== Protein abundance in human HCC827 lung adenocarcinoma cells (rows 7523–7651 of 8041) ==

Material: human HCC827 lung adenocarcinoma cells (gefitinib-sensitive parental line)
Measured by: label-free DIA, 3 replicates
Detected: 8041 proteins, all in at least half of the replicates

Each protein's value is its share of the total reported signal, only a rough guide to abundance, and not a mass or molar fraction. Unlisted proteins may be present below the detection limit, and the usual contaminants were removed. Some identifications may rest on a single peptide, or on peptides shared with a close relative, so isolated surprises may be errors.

{"rank": 7523, "gene": "BBS9", "protein id": "Q3SYG4", "protein name": "Protein PTHB1", "amount (ppm)": 2.4, "found in": "3/3"}
{"rank": 7524, "gene": "MED6", "protein id": "O75586", "protein name": "Mediator of RNA polymerase II transcription subunit 6", "amount (ppm)": 2.4, "found in": "3/3"}
{"rank": 7525, "gene": "GPATCH11", "protein id": "Q8N954", "protein name": "G patch domain-containing protein 11", "amount (ppm)": 2.3, "found in": "3/3"}
{"rank": 7526, "gene": "DSTYK", "protein id": "Q6XUX3", "protein name": "Dual serine/threonine and tyrosine protein kinase", "amount (ppm)": 2.3, "found in": "2/3"}
{"rank": 7527, "gene": "UNC119", "protein id": "Q13432", "protein name": "Protein unc-119 homolog A", "amount (ppm)": 2.3, "found in": "2/3"}
{"rank": 7528, "gene": "RFX7", "protein id": "Q2KHR2", "protein name": "DNA-binding protein RFX7", "amount (ppm)": 2.3, "found in": "2/3"}
{"rank": 7529, "gene": "NCOA6", "protein id": "Q14686", "protein name": "Nuclear receptor coactivator 6", "amount (ppm)": 2.3, "found in": "3/3"}
{"rank": 7530, "gene": "CSNK1E", "protein id": "P49674", "protein name": "Casein kinase I isoform epsilon", "amount (ppm)": 2.3, "found in": "2/3"}
{"rank": 7531, "gene": "OIP5", "protein id": "O43482", "protein name": "Protein Mis18-beta", "amount (ppm)": 2.3, "found in": "3/3"}
{"rank": 7532, "gene": "ATG4A", "protein id": "Q8WYN0", "protein name": "Cysteine protease ATG4A", "amount (ppm)": 2.3, "found in": "3/3"}
{"rank": 7533, "gene": "SYTL4", "protein id": "Q96C24", "protein name": "Synaptotagmin-like protein 4", "amount (ppm)": 2.3, "found in": "3/3"}
{"rank": 7534, "gene": "AGAP2", "protein id": "Q99490", "protein name": "Arf-GAP with GTPase, ANK repeat and PH domain-containing protein 2", "amount (ppm)": 2.3, "found in": "3/3"}
{"rank": 7535, "gene": "ZNF131", "protein id": "P52739", "protein name": "Zinc finger protein 131", "amount (ppm)": 2.3, "found in": "2/3"}
{"rank": 7536, "gene": "MT-ND6", "protein id": "P03923", "protein name": "NADH-ubiquinone oxidoreductase chain 6", "amount (ppm)": 2.3, "found in": "3/3"}
{"rank": 7537, "gene": "R3HCC1L", "protein id": "Q7Z5L2", "protein name": "Coiled-coil domain-containing protein R3HCC1L", "amount (ppm)": 2.3, "found in": "2/3"}
{"rank": 7538, "gene": "PIAS2", "protein id": "O75928", "protein name": "E3 SUMO-protein ligase PIAS2", "amount (ppm)": 2.3, "found in": "3/3"}
{"rank": 7539, "gene": "BIRC3", "protein id": "Q13489", "protein name": "Baculoviral IAP repeat-containing protein 3", "amount (ppm)": 2.3, "found in": "2/3"}
{"rank": 7540, "gene": "SSX2IP", "protein id": "Q9Y2D8", "protein name": "Afadin- and alpha-actinin-binding protein", "amount (ppm)": 2.2, "found in": "2/3"}
{"rank": 7541, "gene": "SHPRH", "protein id": "Q149N8", "protein name": "E3 ubiquitin-protein ligase SHPRH", "amount (ppm)": 2.2, "found in": "3/3"}
{"rank": 7542, "gene": "SCNM1", "protein id": "Q9BWG6", "protein name": "Sodium channel modifier 1", "amount (ppm)": 2.2, "found in": "3/3"}
{"rank": 7543, "gene": "RASSF7", "protein id": "Q02833", "protein name": "Ras association domain-containing protein 7", "amount (ppm)": 2.2, "found in": "3/3"}
{"rank": 7544, "gene": "EPC2", "protein id": "Q52LR7", "protein name": "Enhancer of polycomb homolog 2", "amount (ppm)": 2.2, "found in": "3/3"}
{"rank": 7545, "gene": "PKIB", "protein id": "Q9C010", "protein name": "cAMP-dependent protein kinase inhibitor beta", "amount (ppm)": 2.2, "found in": "3/3"}
{"rank": 7546, "gene": "ANTXR2", "protein id": "P58335", "protein name": "Anthrax toxin receptor 2", "amount (ppm)": 2.2, "found in": "3/3"}
{"rank": 7547, "gene": "CRTC2", "protein id": "Q53ET0", "protein name": "CREB-regulated transcription coactivator 2", "amount (ppm)": 2.2, "found in": "3/3"}
{"rank": 7548, "gene": "RMDN2", "protein id": "Q96LZ7", "protein name": "Regulator of microtubule dynamics protein 2", "amount (ppm)": 2.2, "found in": "3/3"}
{"rank": 7549, "gene": "ZDHHC12", "protein id": "Q96GR4", "protein name": "Palmitoyltransferase ZDHHC12", "amount (ppm)": 2.2, "found in": "3/3"}
{"rank": 7550, "gene": "STARD3", "protein id": "Q14849", "protein name": "StAR-related lipid transfer protein 3", "amount (ppm)": 2.2, "found in": "3/3"}
{"rank": 7551, "gene": "TMEM185B", "protein id": "Q9H7F4", "protein name": "Transmembrane protein 185B", "amount (ppm)": 2.2, "found in": "3/3"}
{"rank": 7552, "gene": "AVPI1", "protein id": "Q5T686", "protein name": "Arginine vasopressin-induced protein 1", "amount (ppm)": 2.2, "found in": "3/3"}
{"rank": 7553, "gene": "B4GALT5", "protein id": "O43286", "protein name": "Beta-1,4-galactosyltransferase 5", "amount (ppm)": 2.2, "found in": "3/3"}
{"rank": 7554, "gene": "PTP4A1", "protein id": "Q93096", "protein name": "Protein tyrosine phosphatase type IVA 1", "amount (ppm)": 2.2, "found in": "3/3"}
{"rank": 7555, "gene": "METTL2A", "protein id": "Q96IZ6", "protein name": "tRNA N(3)-cytidine methyltransferase METTL2A", "amount (ppm)": 2.2, "found in": "3/3"}
{"rank": 7556, "gene": "SPAG1", "protein id": "Q07617", "protein name": "Sperm-associated antigen 1", "amount (ppm)": 2.2, "found in": "3/3"}
{"rank": 7557, "gene": "R3HCC1", "protein id": "Q9Y3T6", "protein name": "R3H and coiled-coil domain-containing protein 1", "amount (ppm)": 2.2, "found in": "3/3"}
{"rank": 7558, "gene": "NMT2", "protein id": "O60551", "protein name": "Glycylpeptide N-tetradecanoyltransferase 2", "amount (ppm)": 2.1, "found in": "3/3"}
{"rank": 7559, "gene": "SECISBP2", "protein id": "Q96T21", "protein name": "Selenocysteine insertion sequence-binding protein 2", "amount (ppm)": 2.1, "found in": "3/3"}
{"rank": 7560, "gene": "ZNF773", "protein id": "Q6PK81", "protein name": "Zinc finger protein 773", "amount (ppm)": 2.1, "found in": "2/3"}
{"rank": 7561, "gene": "ERCC6", "protein id": "Q03468", "protein name": "DNA excision repair protein ERCC-6", "amount (ppm)": 2.1, "found in": "2/3"}
{"rank": 7562, "gene": "SLC25A20", "protein id": "O43772", "protein name": "Mitochondrial carnitine/acylcarnitine carrier protein", "amount (ppm)": 2.1, "found in": "3/3"}
{"rank": 7563, "gene": "SHQ1", "protein id": "Q6PI26", "protein name": "Protein SHQ1 homolog", "amount (ppm)": 2.1, "found in": "3/3"}
{"rank": 7564, "gene": "NTAN1", "protein id": "Q96AB6", "protein name": "Protein N-terminal asparagine amidohydrolase", "amount (ppm)": 2.1, "found in": "3/3"}
{"rank": 7565, "gene": "ZNF143", "protein id": "P52747", "protein name": "Zinc finger protein 143", "amount (ppm)": 2.1, "found in": "3/3"}
{"rank": 7566, "gene": "SGSH", "protein id": "P51688", "protein name": "N-sulphoglucosamine sulphohydrolase", "amount (ppm)": 2.1, "found in": "3/3"}
{"rank": 7567, "gene": "RAD1", "protein id": "O60671", "protein name": "Cell cycle checkpoint protein RAD1", "amount (ppm)": 2.1, "found in": "2/3"}
{"rank": 7568, "gene": "CNK3/IPCEF1/CNKSR3", "protein id": "G9CGD6", "protein name": "CNK3/IPCEF1 fusion protein", "amount (ppm)": 2.1, "found in": "3/3"}
{"rank": 7569, "gene": "KIAA1191", "protein id": "Q96A73", "protein name": "Putative monooxygenase p33MONOX", "amount (ppm)": 2.1, "found in": "3/3"}
{"rank": 7570, "gene": "PCED1B", "protein id": "Q96HM7", "protein name": "PC-esterase domain-containing protein 1B", "amount (ppm)": 2.1, "found in": "2/3"}
{"rank": 7571, "gene": "KLHDC10", "protein id": "Q6PID8", "protein name": "Kelch domain-containing protein 10", "amount (ppm)": 2.1, "found in": "3/3"}
{"rank": 7572, "gene": "TGFBR1", "protein id": "P36897", "protein name": "TGF-beta receptor type-1", "amount (ppm)": 2.1, "found in": "3/3"}
{"rank": 7573, "gene": "RAD54L", "protein id": "Q92698", "protein name": "DNA repair and recombination protein RAD54-like", "amount (ppm)": 2.1, "found in": "2/3"}
{"rank": 7574, "gene": "CENATAC", "protein id": "Q86UT8", "protein name": "Centrosomal AT-AC splicing factor", "amount (ppm)": 2.1, "found in": "3/3"}
{"rank": 7575, "gene": "PLXNA3", "protein id": "P51805", "protein name": "Plexin-A3", "amount (ppm)": 2.1, "found in": "3/3"}
{"rank": 7576, "gene": "UBL3", "protein id": "O95164", "protein name": "Ubiquitin-like protein 3", "amount (ppm)": 2.1, "found in": "3/3"}
{"rank": 7577, "gene": "RCOR3", "protein id": "Q9P2K3", "protein name": "REST corepressor 3", "amount (ppm)": 2.1, "found in": "3/3"}
{"rank": 7578, "gene": "POLR2M", "protein id": "P0CAP2", "protein name": "DNA-directed RNA polymerase II subunit GRINL1A", "amount (ppm)": 2.1, "found in": "3/3"}
{"rank": 7579, "gene": "B3GALT5", "protein id": "Q9Y2C3", "protein name": "Beta-1,3-galactosyltransferase 5", "amount (ppm)": 2.1, "found in": "3/3"}
{"rank": 7580, "gene": "LIAT1", "protein id": "Q6ZQX7", "protein name": "Protein LIAT1", "amount (ppm)": 2.1, "found in": "3/3"}
{"rank": 7581, "gene": "GGT5", "protein id": "P36269", "protein name": "Glutathione hydrolase 5 proenzyme", "amount (ppm)": 2.1, "found in": "3/3"}
{"rank": 7582, "gene": "CTNNBIP1", "protein id": "Q9NSA3", "protein name": "Beta-catenin-interacting protein 1", "amount (ppm)": 2.1, "found in": "3/3"}
{"rank": 7583, "gene": "ZNF646", "protein id": "O15015", "protein name": "Zinc finger protein 646", "amount (ppm)": 2, "found in": "3/3"}
{"rank": 7584, "gene": "KCTD15", "protein id": "Q96SI1", "protein name": "BTB/POZ domain-containing protein KCTD15", "amount (ppm)": 2, "found in": "3/3"}
{"rank": 7585, "gene": "OBI1", "protein id": "Q5W0B1", "protein name": "ORC ubiquitin ligase 1", "amount (ppm)": 2, "found in": "3/3"}
{"rank": 7586, "gene": "C1S", "protein id": "P09871", "protein name": "Complement C1s subcomponent", "amount (ppm)": 2, "found in": "2/3"}
{"rank": 7587, "gene": "RAB3IP", "protein id": "Q96QF0", "protein name": "Rab-3A-interacting protein", "amount (ppm)": 2, "found in": "3/3"}
{"rank": 7588, "gene": "TNIP2", "protein id": "Q8NFZ5", "protein name": "TNFAIP3-interacting protein 2", "amount (ppm)": 2, "found in": "3/3"}
{"rank": 7589, "gene": "CHTF8", "protein id": "P0CG13", "protein name": "Chromosome transmission fidelity protein 8 homolog", "amount (ppm)": 2, "found in": "3/3"}
{"rank": 7590, "gene": "SENP8", "protein id": "Q96LD8", "protein name": "Sentrin-specific protease 8", "amount (ppm)": 2, "found in": "3/3"}
{"rank": 7591, "gene": "C5orf24", "protein id": "Q7Z6I8", "protein name": "UPF0461 protein C5orf24", "amount (ppm)": 2, "found in": "3/3"}
{"rank": 7592, "gene": "C3orf38", "protein id": "Q5JPI3", "protein name": "Uncharacterized protein C3orf38", "amount (ppm)": 1.9, "found in": "3/3"}
{"rank": 7593, "gene": "SENP1", "protein id": "Q9P0U3", "protein name": "Sentrin-specific protease 1", "amount (ppm)": 1.9, "found in": "3/3"}
{"rank": 7594, "gene": "CPLX2", "protein id": "Q6PUV4", "protein name": "Complexin-2", "amount (ppm)": 1.9, "found in": "3/3"}
{"rank": 7595, "gene": "DHX58", "protein id": "Q96C10", "protein name": "ATP-dependent RNA helicase DHX58", "amount (ppm)": 1.9, "found in": "2/3"}
{"rank": 7596, "gene": "JCHAIN", "protein id": "P01591", "protein name": "Immunoglobulin J chain", "amount (ppm)": 1.9, "found in": "2/3"}
{"rank": 7597, "gene": "FMN1", "protein id": "Q68DA7", "protein name": "Formin-1", "amount (ppm)": 1.9, "found in": "3/3"}
{"rank": 7598, "gene": "ELK1", "protein id": "P19419", "protein name": "ETS domain-containing protein Elk-1", "amount (ppm)": 1.9, "found in": "3/3"}
{"rank": 7599, "gene": "TCP11L1", "protein id": "Q9NUJ3", "protein name": "T-complex protein 11-like protein 1", "amount (ppm)": 1.9, "found in": "3/3"}
{"rank": 7600, "gene": "GK5", "protein id": "Q6ZS86", "protein name": "Glycerol kinase 5", "amount (ppm)": 1.9, "found in": "3/3"}
{"rank": 7601, "gene": "SLC25A35", "protein id": "Q3KQZ1", "protein name": "Solute carrier family 25 member 35", "amount (ppm)": 1.9, "found in": "2/3"}
{"rank": 7602, "gene": "ADCY9", "protein id": "O60503", "protein name": "Adenylate cyclase type 9", "amount (ppm)": 1.9, "found in": "3/3"}
{"rank": 7603, "gene": "FBXL8", "protein id": "Q96CD0", "protein name": "F-box/LRR-repeat protein 8", "amount (ppm)": 1.9, "found in": "3/3"}
{"rank": 7604, "gene": "PLPP1", "protein id": "O14494", "protein name": "Phospholipid phosphatase 1", "amount (ppm)": 1.9, "found in": "2/3"}
{"rank": 7605, "gene": "VTI1A", "protein id": "Q96AJ9", "protein name": "Vesicle transport through interaction with t-SNAREs homolog 1A", "amount (ppm)": 1.9, "found in": "2/3"}
{"rank": 7606, "gene": "ANTKMT", "protein id": "Q9BQD7", "protein name": "Adenine nucleotide translocase lysine N-methyltransferase", "amount (ppm)": 1.9, "found in": "3/3"}
{"rank": 7607, "gene": "ZNHIT3", "protein id": "Q15649", "protein name": "Zinc finger HIT domain-containing protein 3", "amount (ppm)": 1.9, "found in": "3/3"}
{"rank": 7608, "gene": "THAP4", "protein id": "Q8WY91", "protein name": "Peroxynitrite isomerase THAP4", "amount (ppm)": 1.9, "found in": "3/3"}
{"rank": 7609, "gene": "RGS3", "protein id": "P49796", "protein name": "Regulator of G-protein signaling 3", "amount (ppm)": 1.9, "found in": "3/3"}
{"rank": 7610, "gene": "TMEM208", "protein id": "Q9BTX3", "protein name": "Transmembrane protein 208", "amount (ppm)": 1.9, "found in": "2/3"}
{"rank": 7611, "gene": "PXDC1", "protein id": "Q5TGL8", "protein name": "PX domain-containing protein 1", "amount (ppm)": 1.9, "found in": "2/3"}
{"rank": 7612, "gene": "VSTM2L", "protein id": "Q96N03", "protein name": "V-set and transmembrane domain-containing protein 2-like protein", "amount (ppm)": 1.9, "found in": "3/3"}
{"rank": 7613, "gene": "STK17B", "protein id": "O94768", "protein name": "Serine/threonine-protein kinase 17B", "amount (ppm)": 1.9, "found in": "2/3"}
{"rank": 7614, "gene": "ZNF740", "protein id": "Q8NDX6", "protein name": "Zinc finger protein 740", "amount (ppm)": 1.9, "found in": "3/3"}
{"rank": 7615, "gene": "SENP2", "protein id": "Q9HC62", "protein name": "Sentrin-specific protease 2", "amount (ppm)": 1.9, "found in": "2/3"}
{"rank": 7616, "gene": "TMEM14A", "protein id": "Q9Y6G1", "protein name": "Transmembrane protein 14A", "amount (ppm)": 1.9, "found in": "3/3"}
{"rank": 7617, "gene": "BNIP2", "protein id": "Q12982", "protein name": "BCL2/adenovirus E1B 19 kDa protein-interacting protein 2", "amount (ppm)": 1.8, "found in": "3/3"}
{"rank": 7618, "gene": "ID1", "protein id": "P41134", "protein name": "DNA-binding protein inhibitor ID-1", "amount (ppm)": 1.8, "found in": "3/3"}
{"rank": 7619, "gene": "ARB2A", "protein id": "Q8WUF8", "protein name": "Cotranscriptional regulator ARB2A", "amount (ppm)": 1.8, "found in": "3/3"}
{"rank": 7620, "gene": "ZFYVE27", "protein id": "Q5T4F4", "protein name": "Protrudin", "amount (ppm)": 1.8, "found in": "3/3"}
{"rank": 7621, "gene": "MEX3C", "protein id": "Q5U5Q3", "protein name": "RNA-binding E3 ubiquitin-protein ligase MEX3C", "amount (ppm)": 1.8, "found in": "3/3"}
{"rank": 7622, "gene": "CRCP", "protein id": "O75575", "protein name": "DNA-directed RNA polymerase III subunit RPC9", "amount (ppm)": 1.8, "found in": "2/3"}
{"rank": 7623, "gene": "IFNGR1", "protein id": "P15260", "protein name": "Interferon gamma receptor 1", "amount (ppm)": 1.8, "found in": "3/3"}
{"rank": 7624, "gene": "CENPN", "protein id": "Q96H22", "protein name": "Centromere protein N", "amount (ppm)": 1.8, "found in": "3/3"}
{"rank": 7625, "gene": "TGIF1", "protein id": "Q15583", "protein name": "Homeobox protein TGIF1", "amount (ppm)": 1.8, "found in": "3/3"}
{"rank": 7626, "gene": "CAMLG", "protein id": "P49069", "protein name": "Guided entry of tail-anchored proteins factor CAMLG", "amount (ppm)": 1.8, "found in": "3/3"}
{"rank": 7627, "gene": "MLLT10", "protein id": "P55197", "protein name": "Protein AF-10", "amount (ppm)": 1.8, "found in": "2/3"}
{"rank": 7628, "gene": "ITGB3", "protein id": "P05106", "protein name": "Integrin beta-3", "amount (ppm)": 1.8, "found in": "2/3"}
{"rank": 7629, "gene": "STK38L", "protein id": "Q9Y2H1", "protein name": "Serine/threonine-protein kinase 38-like", "amount (ppm)": 1.8, "found in": "3/3"}
{"rank": 7630, "gene": "PCMTD2", "protein id": "Q9NV79", "protein name": "Protein-L-isoaspartate O-methyltransferase domain-containing protein 2", "amount (ppm)": 1.8, "found in": "3/3"}
{"rank": 7631, "gene": "AEBP2", "protein id": "Q6ZN18", "protein name": "Zinc finger protein AEBP2", "amount (ppm)": 1.8, "found in": "3/3"}
{"rank": 7632, "gene": "IFT88", "protein id": "Q13099", "protein name": "Intraflagellar transport protein 88 homolog", "amount (ppm)": 1.8, "found in": "2/3"}
{"rank": 7633, "gene": "WLS", "protein id": "Q5T9L3", "protein name": "Protein wntless homolog", "amount (ppm)": 1.7, "found in": "3/3"}
{"rank": 7634, "gene": "TMEM132A", "protein id": "Q24JP5", "protein name": "Transmembrane protein 132A", "amount (ppm)": 1.7, "found in": "3/3"}
{"rank": 7635, "gene": "MPV17", "protein id": "P39210", "protein name": "Mitochondrial inner membrane protein Mpv17", "amount (ppm)": 1.7, "found in": "2/3"}
{"rank": 7636, "gene": "CRIPT", "protein id": "Q9P021", "protein name": "Cysteine-rich PDZ-binding protein", "amount (ppm)": 1.7, "found in": "3/3"}
{"rank": 7637, "gene": "CNIH1", "protein id": "O95406", "protein name": "Protein cornichon homolog 1", "amount (ppm)": 1.7, "found in": "2/3"}
{"rank": 7638, "gene": "ADCK5", "protein id": "Q3MIX3", "protein name": "Uncharacterized aarF domain-containing protein kinase 5", "amount (ppm)": 1.7, "found in": "3/3"}
{"rank": 7639, "gene": "ZNF615", "protein id": "Q8N8J6", "protein name": "Zinc finger protein 615", "amount (ppm)": 1.7, "found in": "3/3"}
{"rank": 7640, "gene": "NMRK1", "protein id": "Q9NWW6", "protein name": "Nicotinamide riboside kinase 1", "amount (ppm)": 1.7, "found in": "2/3"}
{"rank": 7641, "gene": "GRAMD2B", "protein id": "Q96HH9", "protein name": "GRAM domain-containing protein 2B", "amount (ppm)": 1.7, "found in": "3/3"}
{"rank": 7642, "gene": "SLC27A1", "protein id": "Q6PCB7", "protein name": "Long-chain fatty acid transport protein 1", "amount (ppm)": 1.7, "found in": "2/3"}
{"rank": 7643, "gene": "TAB3", "protein id": "Q8N5C8", "protein name": "TGF-beta-activated kinase 1 and MAP3K7-binding protein 3", "amount (ppm)": 1.7, "found in": "3/3"}
{"rank": 7644, "gene": "DGUOK", "protein id": "Q16854", "protein name": "Deoxyguanosine kinase, mitochondrial", "amount (ppm)": 1.7, "found in": "2/3"}
{"rank": 7645, "gene": "TRAF4", "protein id": "Q9BUZ4", "protein name": "TNF receptor-associated factor 4", "amount (ppm)": 1.7, "found in": "2/3"}
{"rank": 7646, "gene": "CPE", "protein id": "P16870", "protein name": "Carboxypeptidase E", "amount (ppm)": 1.7, "found in": "2/3"}
{"rank": 7647, "gene": "GNA14", "protein id": "O95837", "protein name": "Guanine nucleotide-binding protein subunit alpha-14", "amount (ppm)": 1.7, "found in": "2/3"}
{"rank": 7648, "gene": "CT45A6/CT45A5/CT45A7/…", "protein id": "P0DMU7", "protein name": "Cancer/testis antigen family 45 member A6", "amount (ppm)": 1.7, "found in": "2/3"}
{"rank": 7649, "gene": "SLC25A26", "protein id": "Q70HW3", "protein name": "Mitochondrial S-adenosylmethionine carrier protein", "amount (ppm)": 1.7, "found in": "3/3"}
{"rank": 7650, "gene": "KATNBL1", "protein id": "Q9H079", "protein name": "KATNB1-like protein 1", "amount (ppm)": 1.7, "found in": "3/3"}
{"rank": 7651, "gene": "FCHO1", "protein id": "O14526", "protein name": "F-BAR domain only protein 1", "amount (ppm)": 1.7, "found in": "3/3"}